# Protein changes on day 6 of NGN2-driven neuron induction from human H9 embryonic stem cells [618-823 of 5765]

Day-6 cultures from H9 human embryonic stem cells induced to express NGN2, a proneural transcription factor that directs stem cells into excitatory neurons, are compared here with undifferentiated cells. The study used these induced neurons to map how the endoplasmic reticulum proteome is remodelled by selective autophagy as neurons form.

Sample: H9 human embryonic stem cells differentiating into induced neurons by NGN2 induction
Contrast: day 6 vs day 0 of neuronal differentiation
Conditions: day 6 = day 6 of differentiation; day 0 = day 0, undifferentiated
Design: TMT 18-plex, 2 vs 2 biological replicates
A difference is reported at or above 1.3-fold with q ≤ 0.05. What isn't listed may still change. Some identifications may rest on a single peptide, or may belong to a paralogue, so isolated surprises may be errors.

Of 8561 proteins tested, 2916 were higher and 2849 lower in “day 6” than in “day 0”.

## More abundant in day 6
ITGA7 [Q13683] | 5.5×, q=1e-08
TMOD2 [Q9NZR1] | 5.5×, q=1e-08
PNPLA8 [Q9NP80] | 5.5×, q=8e-08
SYT7 [O43581] | 5.4×, q=2e-07
MT-ND1 [P03886] | 5.4×, q=5e-07
ARHGAP6 [O43182] | 5.4×, q=8e-08
MELTF [P08582] | 5.4×, q=2e-07
ANO8 [Q9HCE9] | 5.4×, q=9e-07
FIGN [Q5HY92] | 5.4×, q=8e-09
FAM110A [Q9BQ89] | 5.3×, q=4e-07
WDTC1 [Q8N5D0] | 5.3×, q=9e-07
H1-10 [Q92522] | 5.3×, q=2e-08
ARHGAP9 [Q9BRR9] | 5.3×, q=9e-08
MAP6 [Q96JE9] | 5.3×, q=8e-08
MARCKS [P29966] | 5.3×, q=8e-08
E2F1 [Q01094] | 5.2×, q=6e-07
OBSCN [Q5VST9] | 5.2×, q=3e-07
STYXL2 [Q5VZP5] | 5.2×, q=3e-07
ELAPOR2 [A8MWY0] | 5.2×, q=5e-08
GPR50 [Q13585] | 5.2×, q=4e-07
EPM2A [O95278] | 5.2×, q=3e-07
PBLD [P30039] | 5.2×, q=5e-06
GSTA4 [O15217] | 5.1×, q=5e-07
CELSR2 [Q9HCU4] | 5.1×, q=8e-09
PDCD4 [Q53EL6] | 5.1×, q=5e-08
PCDH9 [Q9HC56] | 5.1×, q=5e-07
BHMT [Q93088] | 5.1×, q=5e-07
TMEM132C [Q8N3T6] | 5.1×, q=2e-07
HES6 [Q96HZ4] | 5.1×, q=5e-07
FBXO4 [Q9UKT5] | 5.1×, q=6e-08
SULT4A1 [Q9BR01] | 5.1×, q=1e-05
HSPA12A [O43301] | 5×, q=8e-09
TRIM36 [Q9NQ86] | 5×, q=2e-08
WLS [Q5T9L3] | 5×, q=1e-07
EMILIN1 [Q9Y6C2] | 5×, q=7e-07
ABCA5 [Q8WWZ7] | 5×, q=1e-08
CRYL1 [Q9Y2S2] | 5×, q=1e-06
GNS [P15586] | 4.9×, q=2e-08
NIPSNAP3A [Q9UFN0] | 4.9×, q=8e-09
SULF2 [Q8IWU5] | 4.9×, q=2e-07
FBXL20 [Q96IG2] | 4.9×, q=4e-07
NOL4L [A0A087X0N3] | 4.9×, q=2e-06
GGACT [Q9BVM4] | 4.9×, q=5e-07
LSAMP [Q13449] | 4.9×, q=5e-07
EPB41 [P11171] | 4.9×, q=5e-08
PPP1R17 [O96001] | 4.9×, q=1e-07
NIN [Q8N4C6] | 4.8×, q=2e-07
TANC2 [Q9HCD6] | 4.8×, q=2e-08
SERPINI1 [Q99574] | 4.8×, q=9e-09
ONECUT1 [Q9UBC0] | 4.8×, q=7e-05
RFLNA [Q6ZTI6] | 4.8×, q=2e-07
USP40 [Q9NVE5] | 4.8×, q=2e-08
MTCL3 [Q5TF21] | 4.8×, q=2e-08
DAPK2 [Q9UIK4] | 4.7×, q=2e-07
KCTD8 [Q6ZWB6] | 4.7×, q=2e-07
PPP2R5B [Q15173] | 4.7×, q=1e-07
RFX2 [P48378] | 4.7×, q=8e-06
SULF1 [Q8IWU6] | 4.7×, q=6e-07
TXNIP [Q9H3M7] | 4.7×, q=2e-06
SRL [Q86TD4] | 4.7×, q=2e-06
APPL2 [Q8NEU8] | 4.7×, q=3e-08
ENO3 [P13929] | 4.7×, q=5e-06
SCG2 [P13521] | 4.7×, q=1e-07
MAPT [P10636] | 4.7×, q=4e-08
KLHDC8A [Q8IYD2] | 4.7×, q=9e-08
LMBRD2 [Q68DH5] | 4.7×, q=2e-06
PON2 [Q15165] | 4.7×, q=1e-07
NNT [Q13423] | 4.7×, q=9e-09
ZFTA [C9JLR9] | 4.7×, q=3e-08
MRTFB [Q9ULH7] | 4.7×, q=5e-08
SYNPO [Q8N3V7] | 4.7×, q=6e-07
PREX1 [Q8TCU6] | 4.6×, q=2e-08
DENND1B [Q6P3S1] | 4.6×, q=6e-06
OPHN1 [O60890] | 4.6×, q=9e-07
GAMT [Q14353] | 4.6×, q=5e-08
ACAP3 [Q96P50] | 4.6×, q=5e-08
MTUS2 [Q5JR59] | 4.6×, q=7e-07
DNAJC6 [O75061] | 4.6×, q=2e-08
RAPGEF5 [Q92565] | 4.6×, q=2e-08
CADPS [Q9ULU8] | 4.6×, q=2e-08
SLC22A15 [Q8IZD6] | 4.6×, q=3e-07
TRHDE [Q9UKU6] | 4.6×, q=5e-08
GDI1 [P31150] | 4.6×, q=2e-08
MAPK8IP3 [Q9UPT6] | 4.6×, q=7e-07
EFNA5 [P52803] | 4.5×, q=7e-07
SNX30 [Q5VWJ9] | 4.5×, q=1e-08
CRTAC1 [Q9NQ79] | 4.5×, q=3e-06
HECTD4 [A0A804HJX8] | 4.5×, q=1e-08
NFASC [O94856] | 4.5×, q=8e-08
ALDH1L1 [O75891] | 4.5×, q=2e-06
DOCK8 [Q8NF50] | 4.5×, q=6e-08
TMEM38B [Q9NVV0] | 4.5×, q=4e-08
ZNF516 [Q92618] | 4.5×, q=2e-08
LIX1L [Q8IVB5] | 4.5×, q=6e-08
RBM20 [Q5T481] | 4.5×, q=3e-07
IDH2 [P48735] | 4.4×, q=2e-08
BACE1 [P56817] | 4.4×, q=2e-06
ABHD14A-ACY1 [A0A1B0GW23] | 4.4×, q=2e-08
RTN1 [Q16799] | 4.4×, q=2e-07
PDE8A [O60658] | 4.4×, q=1e-06
STS [P08842] | 4.4×, q=1e-07
TMTC2 [Q8N394] | 4.4×, q=7e-07
SUN2 [Q9UH99] | 4.4×, q=3e-08

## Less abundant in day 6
RHPN2 [Q8IUC4] | 4.7×, q=9e-09
TAP1 [Q03518] | 4.7×, q=7e-07
PARP8 [Q8N3A8] | 4.7×, q=1e-07
KCMF1 [Q9P0J7] | 4.6×, q=4e-07
FKBP11 [Q9NYL4] | 4.6×, q=6e-08
CDC6 [Q99741] | 4.6×, q=6e-07
LYAR [Q9NX58] | 4.6×, q=6e-08
ARHGAP27 [Q6ZUM4] | 4.6×, q=4e-07
PPRC1 [Q5VV67] | 4.6×, q=3e-06
POLRMT [O00411] | 4.6×, q=2e-08
AK7 [Q96M32] | 4.6×, q=2e-06
RECQL5 [O94762] | 4.6×, q=4e-08
C1GALT1 [Q9NS00] | 4.6×, q=1e-08
UGP2 [Q16851] | 4.5×, q=1e-08
NOS1AP [O75052] | 4.5×, q=2e-07
CNN2 [Q99439] | 4.5×, q=3e-07
PDP2 [Q9P2J9] | 4.5×, q=6e-08
CEBPZ [Q03701] | 4.5×, q=8e-08
PALM3 [A6NDB9] | 4.4×, q=2e-08
RAB20 [Q9NX57] | 4.4×, q=1e-06
LHFPL2 [Q6ZUX7] | 4.4×, q=6e-07
PKP2 [Q99959] | 4.4×, q=2e-07
GRAMD1A [Q96CP6] | 4.4×, q=5e-07
RAP1GAP2 [Q684P5] | 4.4×, q=1e-08
PTPN14 [Q15678] | 4.4×, q=2e-07
MKI67 [P46013] | 4.4×, q=2e-08
UTP15 [Q8TED0] | 4.4×, q=3e-08
KNOP1 [Q1ED39] | 4.4×, q=3e-07
NOL10 [Q9BSC4] | 4.4×, q=1e-07
TJP2 [Q9UDY2] | 4.4×, q=1e-08
SLC3A2 [P08195] | 4.3×, q=4e-08
FABP7 [O15540] | 4.3×, q=1e-08
ZNF706 [Q9Y5V0] | 4.3×, q=5e-08
C1orf226 [A1L170] | 4.3×, q=5e-08
WDR43 [Q15061] | 4.3×, q=5e-08
TRIM25 [Q14258] | 4.3×, q=1e-08
SEPTIN10 [Q9P0V9] | 4.3×, q=1e-08
GOLPH3L [Q9H4A5] | 4.3×, q=4e-08
HLA-A [P04439] | 4.3×, q=1e-08
LASP1 [Q14847] | 4.3×, q=3e-08
SH3D19 [Q5HYK7] | 4.3×, q=4e-06
CHEK1 [O14757] | 4.3×, q=1e-08
KIF1C [O43896] | 4.2×, q=1e-08
GOLM1 [Q8NBJ4] | 4.2×, q=6e-08
ANXA1 [P04083] | 4.2×, q=3e-05
CPT1A [P50416] | 4.2×, q=6e-08
JADE1 [Q6IE81] | 4.2×, q=2e-07
NAT10 [Q9H0A0] | 4.2×, q=4e-08
LAMC3 [Q9Y6N6] | 4.2×, q=5e-07
KIT [P10721] | 4.2×, q=4e-08
MYCN [P04198] | 4.2×, q=2e-07
ZNF217 [O75362] | 4.2×, q=2e-08
TTK [P33981] | 4.1×, q=1e-08
CCNB1 [P14635] | 4.1×, q=1e-08
FERMT1 [Q9BQL6] | 4.1×, q=3e-08
MEGF10 [Q96KG7] | 4.1×, q=9e-07
DNAJB6 [O75190] | 4.1×, q=3e-08
PSRC1 [Q6PGN9] | 4.1×, q=3e-07
VSNL1 [P62760] | 4.1×, q=6e-08
SDC4 [P31431] | 4.1×, q=9e-07
NOP2 [P46087] | 4.1×, q=2e-08
CD9 [P21926] | 4.1×, q=1e-08
FASN [P49327] | 4.1×, q=1e-08
HK2 [P52789] | 4.1×, q=1e-08
HSPB1 [P04792] | 4.1×, q=6e-08
INCENP [Q9NQS7] | 4.1×, q=2e-08
MORF4L1 [Q9UBU8] | 4.1×, q=1e-08
SYDE1 [Q6ZW31] | 4×, q=2e-07
CYB5R2 [Q6BCY4] | 4×, q=2e-07
RIGI [O95786] | 4×, q=5e-08
ZC3HAV1 [Q7Z2W4] | 4×, q=2e-08
VCAN [P13611] | 4×, q=3e-08
BUB1 [O43683] | 4×, q=4e-08
NOA1 [Q8NC60] | 4×, q=1e-08
POLQ [O75417] | 4×, q=4e-07
CCDC14 [Q49A88] | 4×, q=2e-07
COL6A2 [P12110] | 4×, q=2e-07
LDB2 [O43679] | 4×, q=2e-07
MYBBP1A [Q9BQG0] | 4×, q=1e-08
PLTP [P55058] | 4×, q=9e-08
HERC5 [Q9UII4] | 4×, q=8e-08
EPHA2 [P29317] | 4×, q=1e-08
MAN2A1 [Q16706] | 4×, q=1e-08
OSBPL10 [Q9BXB5] | 3.9×, q=1e-08
ERCC6L [Q2NKX8] | 3.9×, q=1e-08
TYRO3 [Q06418] | 3.9×, q=2e-07
LSR [Q86X29] | 3.9×, q=2e-05
IRF4 [Q15306] | 3.9×, q=0.0002
G2E3 [Q7L622] | 3.9×, q=2e-07
KIF23 [Q02241] | 3.9×, q=2e-08
MAGEA4 [P43358] | 3.9×, q=2e-06
ACACA [Q13085] | 3.9×, q=2e-08
CNKSR1 [Q969H4] | 3.9×, q=8e-07
DDR1 [Q08345] | 3.9×, q=8e-06
ENPP1 [P22413] | 3.9×, q=2e-08
PCDH18 [Q9HCL0] | 3.9×, q=3e-07
UTP20 [O75691] | 3.9×, q=2e-08
WDR75 [Q8IWA0] | 3.9×, q=2e-08
STX3 [Q13277] | 3.9×, q=5e-08
USP36 [Q9P275] | 3.9×, q=8e-07
CDC20 [Q12834] | 3.8×, q=2e-08
ATP5PF [P18859] | 3.8×, q=1e-06
DSE [Q9UL01] | 3.8×, q=4e-08